MGC139150, MGC139150 protein, Bos taurus

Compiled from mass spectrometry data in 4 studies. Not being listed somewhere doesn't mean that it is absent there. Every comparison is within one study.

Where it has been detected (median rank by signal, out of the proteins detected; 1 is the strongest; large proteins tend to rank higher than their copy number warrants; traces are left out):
- MDBK cells (Bos taurus with Caprine alphaherpesvirus 1) — no. 540 of 3100 (1 study)
- MDBK cells — no. 550 of 3100 (1 study)
- cumulus cells — no. 580 of 2100 (1 study)
- arcuate nucleus — no. 2000 of 4300 (1 study)
- rumen epithelium — no. 2100 of 3000 (1 study)